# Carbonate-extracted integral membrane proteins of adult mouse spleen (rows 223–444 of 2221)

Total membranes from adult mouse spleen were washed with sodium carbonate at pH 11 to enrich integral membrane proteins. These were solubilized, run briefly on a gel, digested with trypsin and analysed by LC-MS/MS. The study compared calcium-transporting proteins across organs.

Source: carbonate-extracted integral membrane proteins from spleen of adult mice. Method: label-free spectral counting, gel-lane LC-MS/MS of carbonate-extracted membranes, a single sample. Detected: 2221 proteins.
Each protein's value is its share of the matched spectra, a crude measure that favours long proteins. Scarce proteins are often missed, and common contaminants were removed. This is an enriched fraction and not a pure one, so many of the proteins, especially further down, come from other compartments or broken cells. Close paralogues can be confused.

T-complex protein 1 subunit delta (Cct4): 0.092%, known location: cytoplasm and melanosome; WD repeat-containing protein 1 (Wdr1): 0.092%, known location: cytoplasm and cytoskeleton; Heme oxygenase 1 (Hmox1): 0.089%, known location: endoplasmic reticulum; Toll-like receptor 9 (Tlr9): 0.089%, known location: endoplasmic reticulum and endosome; NADH dehydrogenase [ubiquinone] 1 beta subcomplex subunit 9 (Ndufb9): 0.089%, known location: mitochondrion; Apoptosis-inducing factor 1, mitochondrial (Aifm1): 0.089%, known location: mitochondrion and cytoplasm; Transmembrane 9 superfamily member 3 (Tm9sf3): 0.089%, known location: membrane; Transmembrane 9 superfamily member 2 (Tm9sf2): 0.089%, known location: endosome membrane and Golgi; V-type proton ATPase 116 kDa subunit a 1 (Atp6v0a1): 0.089%, known location: cytoplasmic vesicle and clathrin-coated vesicle membrane; Bile salt-activated lipase (Cel): 0.089%, known location: secreted; V-type proton ATPase subunit d 1 (Atp6v0d1): 0.089%, known location: membrane and lysosome.
CAAX prenyl protease 1 homolog (Zmpste24): 0.089%, known location: endoplasmic reticulum and nucleus; Tyrosine-protein phosphatase non-receptor type 6 (Ptpn6): 0.089%, known location: cytoplasm and nucleus; Annexin A2 (Anxa2): 0.086%, known location: secreted and extracellular space; Malectin (Mlec): 0.086%, known location: endoplasmic reticulum; Plasma membrane calcium-transporting ATPase 1 (Atp2b1): 0.086%, known location: cell membrane and basolateral cell membrane; Unconventional myosin-Ic (Myo1c): 0.086%, known location: cytoplasm and nucleus; Guanine nucleotide-binding protein G(I)/G(S)/G(T) subunit beta-2 (Gnb2): 0.086%, known location: cytoplasm and perinuclear region; Dolichyl-diphosphooligosaccharide--protein glycosyltransferase subunit STT3B (Stt3b): 0.086%, known location: endoplasmic reticulum; Histone H3.3 (H3-3a): 0.086%, known location: nucleus and chromosome; Vesicle-associated membrane protein-associated protein A (Vapa): 0.086%, known location: endoplasmic reticulum and cell membrane; Sphingosine-1-phosphate lyase 1 (Sgpl1): 0.086%, known location: endoplasmic reticulum.
Alpha-actinin-4 (Actn4): 0.086%, known location: nucleus and cytoplasm; Delta(14)-sterol reductase LBR (Lbr): 0.086%, known location: nucleus and cytoplasm; Lactadherin (Mfge8): 0.086%, known location: membrane and secreted; Succinate dehydrogenase [ubiquinone] flavoprotein subunit, mitochondrial (Sdha): 0.086%, known location: mitochondrion; Platelet glycoprotein Ib alpha chain (Gp1ba): 0.086%, known location: membrane; Large ribosomal subunit protein eL8 (Rpl7a): 0.083%, known location: cytoplasm; Tricarboxylate transport protein, mitochondrial (Slc25a1): 0.083%, known location: mitochondrion; Tyrosine-protein kinase HCK (Hck): 0.083%, known location: cytoplasmic vesicle and secretory vesicle; Electron transfer flavoprotein-ubiquinone oxidoreductase, mitochondrial (Etfdh): 0.083%, known location: mitochondrion; Phospholipid-transporting ATPase 11C (Atp11c): 0.083%, known location: cell membrane and endoplasmic reticulum; Integrin alpha-2 (Itga2): 0.083%, known location: membrane.
Small ribosomal subunit protein eS1 (Rps3a): 0.083%, known location: cytoplasm and nucleus; Raftlin (Rftn1): 0.083%, known location: cell membrane and cytoplasm; Alpha-enolase (Eno1): 0.083%, known location: cytoplasm and cell membrane; Rab GDP dissociation inhibitor beta (Gdi2): 0.08%, known location: cytoplasm and membrane; Transmembrane emp24 domain-containing protein 9 (Tmed9): 0.08%, known location: endoplasmic reticulum and Golgi; B-lymphocyte antigen CD20 (Ms4a1): 0.08%, known location: cell membrane; Leucyl-cystinyl aminopeptidase (Lnpep): 0.08%, known location: cell membrane and endomembrane system; Non-POU domain-containing octamer-binding protein (Nono): 0.08%, known location: nucleus and nucleolus; Aldehyde dehydrogenase family 3 member B1 (Aldh3b1): 0.08%, known location: cell membrane; Guanine nucleotide-binding protein subunit alpha-13 (Gna13): 0.08%, known location: membrane and melanosome; Plasmalemma vesicle-associated protein (Plvap): 0.08%, known location: cell membrane and membrane.
Lysophosphatidylserine lipase ABHD12 (Abhd12): 0.08%, known location: endoplasmic reticulum and mitochondrion; Chymotrypsin-like elastase family member 2A (Cela2a): 0.08%, known location: secreted; Small ribosomal subunit protein uS5 (Rps2): 0.08%, known location: cytoplasm and nucleus; Heme oxygenase 2 (Hmox2): 0.08%, known location: microsome membrane and endoplasmic reticulum; Ferroportin (Slc40a1): 0.08%, known location: cell membrane and basolateral cell membrane; Signal peptide peptidase (Hm13): 0.08%, known location: endoplasmic reticulum and membrane; Dysferlin (Dysf): 0.08%, known location: cell membrane and sarcolemma; Prolow-density lipoprotein receptor-related protein 1 (Lrp1): 0.08%, known location: cell membrane and membrane; Albumin (Alb): 0.08%, known location: secreted; AP-2 complex subunit beta (Ap2b1): 0.08%, known location: cell membrane and membrane; Ras-related protein Rab-1A (Rab1a): 0.077%, known location: Golgi and endoplasmic reticulum.
Small ribosomal subunit protein eS6 (Rps6): 0.077%, known location: cytoplasm and nucleus; Phosphatidylinositol 3,4,5-trisphosphate 5-phosphatase 1 (Inpp5d): 0.077%, known location: cytoplasm and cell membrane; Signal peptidase complex subunit 2 (Spcs2): 0.077%, known location: endoplasmic reticulum; EH domain-containing protein 4 (Ehd4): 0.077%, known location: early endosome membrane and recycling endosome membrane; Caveolae-associated protein 1 (Cavin1): 0.077%, known location: membrane and caveola; Peptidyl-prolyl cis-trans isomerase FKBP11 (Fkbp11): 0.077%, known location: membrane; 17-beta-hydroxysteroid dehydrogenase 13 (Hsd17b13): 0.077%, known location: lipid droplet and endoplasmic reticulum; Calcium uniporter protein, mitochondrial (Mcu): 0.077%, known location: mitochondrion; Sulfide:quinone oxidoreductase, mitochondrial (Sqor): 0.077%, known location: mitochondrion; Vasodilator-stimulated phosphoprotein (Vasp): 0.077%, known location: cytoplasm and cytoskeleton; Glutamate dehydrogenase 1, mitochondrial (Glud1): 0.077%, known location: mitochondrion and endoplasmic reticulum.
Small ribosomal subunit protein eS7 (Rps7): 0.077%, known location: cytoplasm and cytoskeleton; Tyrosine-protein phosphatase non-receptor type 1 (Ptpn1): 0.077%, known location: endoplasmic reticulum; Atlastin-3 (Atl3): 0.077%, known location: endoplasmic reticulum; Golgb1 protein (Golgb1): 0.077%; Protein XRP2 (Rp2): 0.077%, known location: cell membrane and cell projection; Small ribosomal subunit protein uS3 (Rps3): 0.074%, known location: cytoplasm and nucleus; Acetyl-CoA acetyltransferase, mitochondrial (Acat1): 0.074%, known location: mitochondrion; NADH dehydrogenase [ubiquinone] 1 alpha subcomplex subunit 13 (Ndufa13): 0.074%, known location: mitochondrion and nucleus; Unconventional myosin-If (Myo1f): 0.074%; NADH-cytochrome b5 reductase 1 (Cyb5r1): 0.074%, known location: membrane; Vigilin (Hdlbp): 0.074%, known location: cytoplasm and nucleus.
Protein disulfide-isomerase (P4hb): 0.074%, known location: endoplasmic reticulum and melanosome; Erbin (Erbin): 0.074%, known location: cell junction and hemidesmosome; ATP-binding cassette sub-family B member 10, mitochondrial (Abcb10): 0.074%, known location: mitochondrion; Sushi domain-containing protein 2 (Susd2): 0.074%, known location: cell membrane; Dehydrogenase/reductase SDR family member 1 (Dhrs1): 0.074%, known location: endoplasmic reticulum; T-complex protein 1 subunit gamma (Cct3): 0.074%, known location: cytoplasm; Transmembrane protein 43 (Tmem43): 0.074%, known location: endoplasmic reticulum and nucleus; Aldehyde dehydrogenase, mitochondrial (Aldh2): 0.074%, known location: mitochondrion; Ras GTPase-activating protein 3 (Rasa3): 0.074%; Leucine-rich repeat-containing protein 59 (Lrrc59): 0.074%, known location: microsome membrane and endoplasmic reticulum; Transport and Golgi organization protein 1 homolog (Mia3): 0.074%, known location: endoplasmic reticulum.
Aspartyl/asparaginyl beta-hydroxylase (Asph): 0.074%, known location: endoplasmic reticulum and sarcoplasmic reticulum membrane; ATP-binding cassette sub-family G member 3 (Abcg3): 0.074%, known location: membrane; Cytochrome c oxidase subunit 6C (Cox6c): 0.071%, known location: mitochondrion; Stress-70 protein, mitochondrial (Hspa9): 0.071%, known location: mitochondrion and nucleus; NADH dehydrogenase [ubiquinone] iron-sulfur protein 3, mitochondrial (Ndufs3): 0.071%, known location: mitochondrion; Adipocyte plasma membrane-associated protein (Apmap): 0.071%, known location: membrane; PAT complex subunit CCDC47 (Ccdc47): 0.071%, known location: endoplasmic reticulum and rough endoplasmic reticulum membrane; Vesicle-fusing ATPase (Nsf): 0.071%, known location: cytoplasm; Large ribosomal subunit protein uL4 (Rpl4): 0.071%, known location: cytoplasm; Immunity-related GTPase family M protein 1 (Irgm1): 0.071%, known location: Golgi and cell membrane; Aspartate--tRNA ligase, cytoplasmic (Dars1): 0.071%, known location: cytoplasm.
Transmembrane protein 214 (Tmem214): 0.071%, known location: endoplasmic reticulum; Fibronectin type-III domain-containing protein 3A (Fndc3a): 0.071%, known location: Golgi; CD209 antigen-like protein B (Cd209b): 0.071%, known location: membrane; Prostaglandin G/H synthase 1 (Ptgs1): 0.071%, known location: microsome membrane and endoplasmic reticulum; Transmembrane emp24 domain-containing protein 10 (Tmed10): 0.071%, known location: endoplasmic reticulum and Golgi; CD177 antigen (Cd177): 0.071%, known location: cell membrane; ATP synthase peripheral stalk subunit OSCP, mitochondrial (Atp5po): 0.071%, known location: mitochondrion; Long-chain-fatty-acid--CoA ligase 5 (Acsl5): 0.071%, known location: mitochondrion and endoplasmic reticulum; Platelet glycoprotein V (Gp5): 0.071%, known location: membrane; AP-2 complex subunit mu (Ap2m1): 0.071%, known location: cell membrane and membrane; Ras-related protein Rab-7a (Rab7a): 0.071%, known location: cytoplasmic vesicle and phagosome membrane.
Histone H2AX (H2ax): 0.071%, known location: nucleus and chromosome; Vesicular integral-membrane protein VIP36 (Lman2): 0.071%, known location: Golgi; Signal recognition particle receptor subunit alpha (Srpra): 0.071%, known location: endoplasmic reticulum; Stromal interaction molecule 1 (Stim1): 0.071%, known location: cell membrane and endoplasmic reticulum; Ectonucleoside triphosphate diphosphohydrolase 1 (Entpd1): 0.071%, known location: membrane and caveola; Mitochondrial proton/calcium exchanger protein (Letm1): 0.071%, known location: mitochondrion; Valine--tRNA ligase (Vars1): 0.071%; BOS complex subunit NCLN (Ncln): 0.071%, known location: endoplasmic reticulum; Elongation factor Tu, mitochondrial (Tufm): 0.071%, known location: mitochondrion; Peroxiredoxin-1 (Prdx1): 0.071%, known location: cytoplasm; F-actin-capping protein subunit beta (Capzb): 0.071%, known location: cytoplasm and cytoskeleton.
Cytochrome P450 4B1 (Cyp4b1): 0.071%, known location: endoplasmic reticulum and microsome membrane; Heterogeneous nuclear ribonucleoproteins C1/C2 (Hnrnpc): 0.071%, known location: nucleus; Lupus La protein homolog (Ssb): 0.071%, known location: nucleus; Mitochondrial Rho GTPase 1 (Rhot1): 0.068%, known location: mitochondrion; NADH dehydrogenase [ubiquinone] 1 subunit C2 (Ndufc2): 0.068%, known location: mitochondrion; Complex I assembly factor ACAD9, mitochondrial (Acad9): 0.068%, known location: mitochondrion; SUN domain-containing protein 2 (Sun2): 0.068%, known location: nucleus and endosome membrane; Endoplasmic reticulum metallopeptidase 1 (Ermp1): 0.068%, known location: endoplasmic reticulum; Phosphatidylserine lipase ABHD16A (Abhd16a): 0.068%, known location: membrane; Guanine nucleotide-binding protein G(s) subunit alpha isoforms XLas (Gnas): 0.068%, known location: cell membrane and apical cell membrane; Tyrosine-protein kinase receptor UFO (Axl): 0.068%, known location: cell membrane.
H-2 class II histocompatibility antigen gamma chain (Cd74): 0.068%, known location: late endosome and lysosome; Ribosome-binding protein 1 (Rrbp1): 0.068%, known location: endoplasmic reticulum; CD166 antigen (Alcam): 0.068%, known location: cell membrane and cell projection; Protein disulfide-isomerase A2 (Pdia2): 0.068%, known location: endoplasmic reticulum; Sorbin and SH3 domain-containing protein 2 (Sorbs2): 0.068%, known location: cytoplasm and perinuclear region; Macrophage colony-stimulating factor 1 receptor (Csf1r): 0.068%, known location: cell membrane; Mitochondrial carnitine/acylcarnitine carrier protein (Slc25a20): 0.068%, known location: mitochondrion; Calcium-activated chloride channel regulator 3A-1 (Clca3a1): 0.068%, known location: cell membrane; Transducin beta-like protein 2 (Tbl2): 0.068%; Ras-related C3 botulinum toxin substrate 1 (Rac1): 0.068%, known location: cell membrane and melanosome; Translocator protein (Tspo): 0.068%, known location: mitochondrion and membrane.
Pregnancy zone protein (Pzp): 0.068%, known location: secreted; Vesicle-trafficking protein SEC22b (Sec22b): 0.068%, known location: endoplasmic reticulum and Golgi; 14-3-3 protein zeta/delta (Ywhaz): 0.068%, known location: cytoplasm and melanosome; Extended synaptotagmin-2 (Esyt2): 0.068%, known location: cell membrane and endoplasmic reticulum; V-type proton ATPase subunit B, brain isoform (Atp6v1b2): 0.065%, known location: apical cell membrane and melanosome; NADH dehydrogenase [ubiquinone] 1 beta subcomplex subunit 10 (Ndufb10): 0.065%, known location: mitochondrion; Cysteine and glycine-rich protein 1 (Csrp1): 0.065%, known location: nucleus; Ankycorbin (Rai14): 0.065%, known location: cytoplasm and cytoskeleton; T-complex protein 1 subunit alpha (Tcp1): 0.065%, known location: cytoplasm and cytosol; GPI inositol-deacylase (Pgap1): 0.065%, known location: endoplasmic reticulum; Multimerin-1 (Mmrn1): 0.065%, known location: secreted.
Ribosomal protein S6 kinase alpha-1 (Rps6ka1): 0.065%, known location: nucleus and cytoplasm; Phospholipase B-like 1 (Plbd1): 0.065%, known location: lysosome; Transient receptor potential cation channel subfamily V member 2 (Trpv2): 0.065%, known location: cell membrane and cytoplasm; Coatomer subunit beta (Copb1): 0.065%, known location: cytoplasm and Golgi; Inositol 1,4,5-trisphosphate-gated calcium channel ITPR3 (Itpr3): 0.065%, known location: endoplasmic reticulum and cytoplasmic vesicle; Actin-related protein 2/3 complex subunit 2 (Arpc2): 0.065%, known location: cytoplasm and cytoskeleton; EMILIN-1 (Emilin1): 0.065%, known location: secreted and extracellular space; AP-2 complex subunit alpha-2 (Ap2a2): 0.065%, known location: cell membrane and membrane; Vinculin (Vcl): 0.065%, known location: cell membrane and cell junction; Guanine nucleotide-binding protein G(i) subunit alpha-3 (Gnai3): 0.065%, known location: cytoplasm and cell membrane; Thromboxane-A synthase (Tbxas1): 0.065%, known location: endoplasmic reticulum.
Choline transporter-like protein 2 (Slc44a2): 0.065%, known location: cell membrane and mitochondrion; Eukaryotic translation initiation factor 4 gamma 1 (Eif4g1): 0.065%, known location: cytoplasm and nucleus; Small ribosomal subunit protein uS7 (Rps5): 0.065%, known location: cytoplasm and nucleus; Protein kinase C delta type (Prkcd): 0.065%, known location: cytoplasm and perinuclear region; FAS-associated factor 2 (Faf2): 0.065%, known location: cytoplasm and lipid droplet; Large ribosomal subunit protein uL30 (Rpl7): 0.065%, known location: cytoplasm; Histone H1.2 (H1-2): 0.065%, known location: nucleus and chromosome; Polypeptide N-acetylgalactosaminyltransferase 2 (Galnt2): 0.065%, known location: Golgi and secreted; Actin-related protein 2 (Actr2): 0.065%, known location: cytoplasm and cytoskeleton; Pancreatic triacylglycerol lipase (Pnlip): 0.065%, known location: secreted; Solute carrier family 12 member 7 (Slc12a7): 0.062%, known location: cell membrane.
Beta-1,4 N-acetylgalactosaminyltransferase 1 (B4galnt1): 0.062%, known location: Golgi; Glutathione hydrolase 5 proenzyme (Ggt5): 0.062%, known location: membrane; Estradiol 17-beta-dehydrogenase 11 (Hsd17b11): 0.062%, known location: endoplasmic reticulum and lipid droplet; Igk protein (Igk): 0.062%; GPI-anchor transamidase component PIGS (Pigs): 0.062%, known location: endoplasmic reticulum; Small ribosomal subunit protein uS4 (Rps9): 0.062%, known location: cytoplasm and nucleus; Intercellular adhesion molecule 1 (Icam1): 0.062%, known location: membrane; Mitochondrial adenyl nucleotide antiporter SLC25A24 (Slc25a24): 0.062%, known location: mitochondrion; ATP-binding cassette sub-family B member 6 (Abcb6): 0.062%, known location: cell membrane and mitochondrion; NADH dehydrogenase [ubiquinone] iron-sulfur protein 7, mitochondrial (Ndufs7): 0.062%, known location: mitochondrion; Sarcolemmal membrane-associated protein (Slmap): 0.062%, known location: cell membrane and sarcolemma.
Large ribosomal subunit protein uL14 (Rpl23): 0.062%, known location: cytoplasm; Engulfment and cell motility protein 1 (Elmo1): 0.062%, known location: cytoplasm and cell membrane; Protein LYRIC (Mtdh): 0.062%, known location: endoplasmic reticulum and nucleus; Melanoma inhibitory activity protein 2 (Mia2): 0.062%, known location: endoplasmic reticulum; NADH dehydrogenase [ubiquinone] flavoprotein 2, mitochondrial (Ndufv2): 0.062%, known location: mitochondrion; Monocarboxylate transporter 1 (Slc16a1): 0.062%, known location: cell membrane and basolateral cell membrane; Ferritin light chain 1 (Ftl1): 0.062%, known location: cytoplasm and cytoplasmic vesicle; Large ribosomal subunit protein uL2 (Rpl8): 0.062%, known location: cytoplasm; Small ribosomal subunit protein uS17 (Rps11): 0.062%, known location: cytoplasm and nucleus; Complement C4-B (C4b): 0.062%, known location: secreted and cell surface; Large ribosomal subunit protein uL16 (Rpl10): 0.062%, known location: cytoplasm.
Lysosome membrane protein 2 (Scarb2): 0.062%, known location: lysosome; Multidrug resistance-associated protein 1 (Abcc1): 0.062%, known location: cell membrane and basolateral cell membrane; Neutral cholesterol ester hydrolase 1 (Nceh1): 0.062%, known location: cell membrane and microsome; Calreticulin (Calr): 0.062%, known location: endoplasmic reticulum and cytoplasm; NADH dehydrogenase [ubiquinone] 1 beta subcomplex subunit 6 (Ndufb6): 0.062%, known location: mitochondrion; RNA-binding protein 14 (Rbm14): 0.062%, known location: nucleus and nucleolus; Core histone macro-H2A.1 (Macroh2a1): 0.062%, known location: nucleus and chromosome; Ras-related protein Rab-5C (Rab5c): 0.062%, known location: cell membrane and early endosome membrane; ATP-binding cassette sub-family D member 1 (Abcd1): 0.062%, known location: peroxisome and mitochondrion; Very-long-chain 3-oxoacyl-CoA reductase (Hsd17b12): 0.062%, known location: endoplasmic reticulum; Eukaryotic initiation factor 4A-I (Eif4a1): 0.062%, known location: cytoplasm and perinuclear region.
Bifunctional glutamate/proline--tRNA ligase (Eprs1): 0.062%, known location: cytoplasm and cytosol; Fructose-bisphosphate aldolase A (Aldoa): 0.062%, known location: cytoplasm and myofibril; Actin-related protein 2/3 complex subunit 1B (Arpc1b): 0.059%, known location: cytoplasm and cytoskeleton; Kinesin-1 heavy chain (Kif5b): 0.059%, known location: cytoplasm and cytoskeleton; Basigin (Bsg): 0.059%, known location: cell membrane and photoreceptor inner segment; ADP-ribosylation factor-like protein 8B (Arl8b): 0.059%, known location: late endosome membrane and lysosome; von Willebrand factor (Vwf): 0.059%, known location: secreted and extracellular space; Sideroflexin-2 (Sfxn2): 0.059%, known location: mitochondrion; T-complex protein 1 subunit zeta (Cct6a): 0.059%, known location: cytoplasm; 11-beta-hydroxysteroid dehydrogenase 1 (Hsd11b1): 0.059%, known location: endoplasmic reticulum; Splicing factor U2AF 65 kDa subunit (U2af2): 0.059%, known location: nucleus.
Protein kinase C beta type (Prkcb): 0.059%, known location: cytoplasm and nucleus; Oxysterol-binding protein 1 (Osbp): 0.059%, known location: cytoplasm and cytosol.